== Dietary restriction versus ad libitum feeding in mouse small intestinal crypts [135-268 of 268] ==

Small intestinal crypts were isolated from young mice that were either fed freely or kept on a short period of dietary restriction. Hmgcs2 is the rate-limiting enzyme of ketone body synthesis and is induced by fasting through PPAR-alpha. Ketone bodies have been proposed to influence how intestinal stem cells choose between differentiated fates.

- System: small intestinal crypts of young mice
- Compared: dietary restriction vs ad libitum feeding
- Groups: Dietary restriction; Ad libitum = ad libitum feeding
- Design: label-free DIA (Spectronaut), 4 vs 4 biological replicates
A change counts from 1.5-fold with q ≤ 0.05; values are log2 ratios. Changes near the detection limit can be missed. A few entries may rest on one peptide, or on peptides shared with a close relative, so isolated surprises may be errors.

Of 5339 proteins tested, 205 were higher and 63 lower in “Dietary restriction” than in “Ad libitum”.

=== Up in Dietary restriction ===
- Abcc2 (ATP-binding cassette sub-family C member 2) — +1.1, 4/4 agree, q=0.02
- Gdpd2 (Glycerophosphoinositol inositolphosphodiesterase GDPD2) — +1.1, 4/4 agree, q=0.04
- Por (NADPH--cytochrome P450 reductase) — +1.0, 4/4 agree, q=0.02
- Tmem45b (Transmembrane protein 45B) — +1.0, 4/4 agree, q=0.05
- Itprid2 (Protein ITPRID2) — +1.0, 4/4 agree, q=0.03
- Pabir1/Pabir2 (P2R1A-PPP2R2A-interacting phosphatase regulator 1) — +1.0, 4/4 agree, q=0.03
- Aldh4a1 (Delta-1-pyrroline-5-carboxylate dehydrogenase, mitochondrial) — +1.0, 4/4 agree, q=0.02
- Smim24 (Small integral membrane protein 24) — +1.0, 4/4 agree, q=0.03
- Atp8a1 (Phospholipid-transporting ATPase IA) — +1.0, 4/4 agree, q=0.03
- Cobl (Protein cordon-bleu) — +1.0, 4/4 agree, q=0.02
- Cit (Citron Rho-interacting kinase) — +1.0, 4/4 agree, q=0.03
- Rdh7 (Retinol dehydrogenase 7) — +1.0, 4/4 agree, q=0.04
- Fabp2 (Fatty acid-binding protein, intestinal) — +1.0, 4/4 agree, q=0.04
- Slc36a1 (Proton-coupled amino acid transporter 1) — +1.0, 4/4 agree, q=0.02
- Nherf1 (Na(+)/H(+) exchange regulatory cofactor NHE-RF1) — +1.0, 4/4 agree, q=0.04
- Pbld2 (Phenazine biosynthesis-like domain-containing protein 2) — +1.0, 4/4 agree, q=0.02
- Dhrs1 (Dehydrogenase/reductase SDR family member 1) — +1.0, 4/4 agree, q=0.02
- Pex11g (Peroxisomal membrane protein 11C) — +1.0, 4/4 agree, q=0.03
- Arhgap26 (Rho GTPase-activating protein 26) — +1.0, 4/4 agree, q=0.03
- Acadl (Long-chain specific acyl-CoA dehydrogenase, mitochondrial) — +1.0, 4/4 agree, q=0.01
- Enpp3 (Ectonucleotide pyrophosphatase/phosphodiesterase family member 3) — +1.0, 4/4 agree, q=0.03
- Ace2 (Angiotensin-converting enzyme 2) — +1.0, 4/4 agree, q=0.04
- Mme (Neprilysin) — +0.9, 4/4 agree, q=0.05
- Cyp4f14 (Leukotriene-B4 omega-hydroxylase 3) — +0.9, 4/4 agree, q=0.03
- Abcg8 (ATP-binding cassette sub-family G member 8) — +0.9, 4/4 agree, q=0.02
- Slc13a2 (Solute carrier family 13 member 2) — +0.9, 4/4 agree, q=0.02
- Gda (Guanine deaminase) — +0.9, 4/4 agree, q=0.03
- Slc5a1 (Sodium/glucose cotransporter 1) — +0.9, 4/4 agree, q=0.03
- Acot1 (Acyl-coenzyme A thioesterase 1) — +0.9, 4/4 agree, q=0.03
- Mov10 (Putative helicase MOV-10) — +0.9, 4/4 agree, q=0.03
- Tgoln1 (Trans-Golgi network integral membrane protein 1) — +0.9, 4/4 agree, q=0.03
- Adh1 (Alcohol dehydrogenase 1) — +0.9, 4/4 agree, q=0.03
- Slc15a1 (Solute carrier family 15 member 1) — +0.9, 4/4 agree, q=0.04
- Gaa (Lysosomal alpha-glucosidase) — +0.9, 4/4 agree, q=0.02
- Slc5a11 (Sodium/myo-inositol cotransporter 2) — +0.9, 4/4 agree, q=0.03
- Cyp3a13 (Cytochrome P450 3A13) — +0.9, 4/4 agree, q=0.03
- Slc3a1 (Amino acid transporter heavy chain SLC3A1) — +0.9, 4/4 agree, q=0.03
- Mttp (Microsomal triglyceride transfer protein large subunit) — +0.9, 4/4 agree, q=0.03
- Ezr (Ezrin) — +0.9, 4/4 agree, q=0.05
- Ces2c (Acylcarnitine hydrolase) — +0.9, 4/4 agree, q=0.03
- Sdf2 (Stromal cell-derived factor 2) — +0.9, 4/4 agree, q=0.03
- Dgat1 (Diacylglycerol O-acyltransferase 1) — +0.9, 4/4 agree, q=0.03
- Maoa (Amine oxidase [flavin-containing] A) — +0.8, 4/4 agree, q=0.02
- Enpep (Glutamyl aminopeptidase) — +0.8, 4/4 agree, q=0.02
- Slc7a9 (b(0,+)-type amino acid transporter 1) — +0.8, 4/4 agree, q=0.05
- Acox1 (Peroxisomal acyl-coenzyme A oxidase 1) — +0.8, 4/4 agree, q=0.03
- Ces1 (Liver carboxylesterase 1) — +0.8, 4/4 agree, q=0.04
- Rars2 (Probable arginine--tRNA ligase, mitochondrial) — +0.8, 4/4 agree, q=0.05
- Acaa2 (3-ketoacyl-CoA thiolase, mitochondrial) — +0.8, 4/4 agree, q=0.01
- Dpp4 (Dipeptidyl peptidase 4) — +0.8, 4/4 agree, q=0.02
- Slc26a2 (Sulfate transporter) — +0.8, 4/4 agree, q=0.02
- Acsl5 (Long-chain-fatty-acid--CoA ligase 5) — +0.8, 4/4 agree, q=0.02
- Csnk1g3 (Casein kinase I isoform gamma-3) — +0.8, 4/4 agree, q=0.03
- Hsdl2 (Hydroxysteroid dehydrogenase-like protein 2) — +0.8, 4/4 agree, q=0.03
- Ablim1 (Actin-binding LIM protein 1) — +0.8, 4/4 agree, q=0.01
- Slc67a1 (Solute carrier family 22 member 18) — +0.8, 4/4 agree, q=0.03
- Fmo5 (Flavin-containing monooxygenase 5) — +0.8, 4/4 agree, q=0.05
- Anpep (Aminopeptidase N) — +0.8, 4/4 agree, q=0.04
- Ggt1 (Glutathione hydrolase 1 proenzyme) — +0.8, 4/4 agree, q=0.03
- Kmt2d (Histone-lysine N-methyltransferase 2D) — +0.8, 4/4 agree, q=0.04
- H6pd (GDH/6PGL endoplasmic bifunctional protein) — +0.8, 4/4 agree, q=0.02
- Pbld1 (Phenazine biosynthesis-like domain-containing protein 1) — +0.8, 4/4 agree, q=0.02
- Entpd5 (Ectonucleoside triphosphate diphosphohydrolase 5) — +0.8, 4/4 agree, q=0.03
- Abhd6 (Monoacylglycerol lipase ABHD6) — +0.8, 4/4 agree, q=0.03
- Uap1l1 (UDP-N-acetylhexosamine pyrophosphorylase-like protein 1) — +0.8, 4/4 agree, q=0.01
- Cat (Catalase) — +0.8, 4/4 agree, q=0.05
- Hsd17b6 (17-beta-hydroxysteroid dehydrogenase type 6) — +0.8, 4/4 agree, q=0.04
- Ces2a (Pyrethroid hydrolase Ces2a) — +0.8, 4/4 agree, q=0.05
- Eps8l3 (Epidermal growth factor receptor kinase substrate 8-like protein 3) — +0.8, 4/4 agree, q=0.02
- Them4 (Acyl-coenzyme A thioesterase THEM4) — +0.8, 4/4 agree, q=0.04
- Ces2e (Pyrethroid hydrolase Ces2e) — +0.8, 4/4 agree, q=0.05
- Papss2 (Bifunctional 3'-phosphoadenosine 5'-phosphosulfate synthase 2) — +0.8, 4/4 agree, q=0.03
- Phyh (Phytanoyl-CoA dioxygenase, peroxisomal) — +0.8, 4/4 agree, q=0.01
- Ehhadh (Peroxisomal bifunctional enzyme) — +0.8, 4/4 agree, q=0.02
- Ano6 (Anoctamin-6) — +0.8, 4/4 agree, q=0.03
- Fmo4 (Dimethylaniline monooxygenase [N-oxide-forming] 4) — +0.8, 4/4 agree, q=0.04
- Aqp1 (Aquaporin-1) — +0.8, 4/4 agree, q=0.04
- Clic5 (Chloride intracellular channel protein 5) — +0.8, 4/4 agree, q=0.03
- Slc27a4 (Long-chain fatty acid transport protein 4) — +0.8, 4/4 agree, q=0.03
- Arg2 (Arginase-2, mitochondrial) — +0.8, 4/4 agree, q=0.05
- Cyb5a (Cytochrome b5) — +0.8, 4/4 agree, q=0.03
- Abcd1 (ATP-binding cassette sub-family D member 1) — +0.7, 4/4 agree, q=0.03
- Sgpl1 (Sphingosine-1-phosphate lyase 1) — +0.7, 4/4 agree, q=0.03
- Scp2 (Sterol carrier protein 2) — +0.7, 4/4 agree, q=0.03
- Rap2c (Ras-related protein Rap-2c) — +0.7, 4/4 agree, q=0.03
- Ces1d (Carboxylesterase 1D) — +0.7, 4/4 agree, q=0.03
- Palld (Palladin) — +0.7, 4/4 agree, q=0.02
- Plscr1 (Phospholipid scramblase 1) — +0.7, 4/4 agree, q=0.04
- Ugt1a7 (UDP-glucuronosyltransferase 1A7) — +0.7, 4/4 agree, q=0.03
- Lss (Lanosterol synthase) — +0.7, 4/4 agree, q=0.02
- Mon2 (Protein MON2 homolog) — +0.7, 4/4 agree, q=0.03
- Clec2h (C-type lectin domain family 2 member H) — +0.7, 4/4 agree, q=0.04
- Ugdh (UDP-glucose 6-dehydrogenase) — +0.7, 4/4 agree, q=0.03
- St3gal6 (Type 2 lactosamine alpha-2,3-sialyltransferase) — +0.7, 4/4 agree, q=0.04
- Fbp1 (Fructose-1,6-bisphosphatase 1) — +0.7, 4/4 agree, q=0.01
- Gpd1 (Glycerol-3-phosphate dehydrogenase [NAD(+)], cytoplasmic) — +0.7, 4/4 agree, q=0.03
- Cbr1 (Carbonyl reductase [NADPH] 1) — +0.7, 4/4 agree, q=0.02
- Cyp3a25 (Cytochrome P450 3A25) — +0.7, 4/4 agree, q=0.02
- Mgst1 (Microsomal glutathione S-transferase 1) — +0.7, 4/4 agree, q=0.02
- Exoc3l4 (Exocyst complex component 3-like protein 4) — +0.7, 4/4 agree, q=0.04
- Erlin1 (Erlin-1) — +0.7, 4/4 agree, q=0.02
- Soat2 (Sterol O-acyltransferase 2) — +0.7, 4/4 agree, q=0.03
- Eci2 (Enoyl-CoA delta isomerase 2) — +0.7, 4/4 agree, q=0.02
- Reep6 (Receptor expression-enhancing protein 6) — +0.7, 4/4 agree, q=0.02
- Frk (Tyrosine-protein kinase FRK) — +0.7, 4/4 agree, q=0.04
- Cideb (Lipid transferase CIDEB) — +0.7, 4/4 agree, q=0.02
- Pard6b (Partitioning defective 6 homolog beta) — +0.7, 4/4 agree, q=0.03
- Gzma (Granzyme A) — +0.7, 4/4 agree, q=0.03
- Slc26a6 (Solute carrier family 26 member 6) — +0.7, 4/4 agree, q=0.03
- Acadvl (Very long-chain specific acyl-CoA dehydrogenase, mitochondrial) — +0.7, 4/4 agree, q=0.02
- Sec14l2 (SEC14-like protein 2) — +0.7, 4/4 agree, q=0.04
- Tkfc (Triokinase/FMN cyclase) — +0.7, 4/4 agree, q=0.04
- Hadhb (Trifunctional enzyme subunit beta, mitochondrial) — +0.7, 4/4 agree, q=0.02
- Abcd3 (ATP-binding cassette sub-family D member 3) — +0.7, 4/4 agree, q=0.03
- Nudt7 (Peroxisomal coenzyme A diphosphatase NUDT7) — +0.7, 4/4 agree, q=0.04
- Iqgap2 (Ras GTPase-activating-like protein IQGAP2) — +0.7, 4/4 agree, q=0.04
- Clrn3 (Clarin-3) — +0.6, 4/4 agree, q=0.04
- Myo1a (Unconventional myosin-Ia) — +0.6, 4/4 agree, q=0.04
- Crat (Carnitine O-acetyltransferase) — +0.6, 4/4 agree, q=0.02
- Aldob (Fructose-bisphosphate aldolase B) — +0.6, 4/4 agree, q=0.04
- Prmt2 (Protein arginine N-methyltransferase 2) — +0.6, 4/4 agree, q=0.04
- Anxa13 (Annexin A13) — +0.6, 4/4 agree, q=0.03
- Decr2 (Peroxisomal 2,4-dienoyl-CoA reductase [(3E)-enoyl-CoA-producing]) — +0.6, 4/4 agree, q=0.03
- Dab1 (Disabled homolog 1) — +0.6, 4/4 agree, q=0.03
- Slc25a20 (Mitochondrial carnitine/acylcarnitine carrier protein) — +0.6, 4/4 agree, q=0.03
- Gramd2b (GRAM domain-containing protein 2B) — +0.6, 4/4 agree, q=0.04
- Ndufv3 (NADH dehydrogenase [ubiquinone] flavoprotein 3, mitochondrial) — +0.6, 4/4 agree, q=0.04
- Atp6v0c (V-type proton ATPase 16 kDa proteolipid subunit c) — +0.6, 4/4 agree, q=0.03
- Yeats2 (YEATS domain-containing protein 2) — +0.6, 4/4 agree, q=0.02
- Ifi27l2b (Interferon alpha-inducible protein 27-like protein 2B) — +0.6, 4/4 agree, q=0.02
- Numbl (Numb-like protein) — +0.6, 4/4 agree, q=0.02
- Lap3 (Cytosol aminopeptidase) — +0.6, 4/4 agree, q=0.05
- Krt20 (Keratin, type I cytoskeletal 20) — +0.6, 4/4 agree, q=0.05
- Q8VE95 (UPF0598 protein C8orf82 homolog) — +0.6, 4/4 agree, q=0.03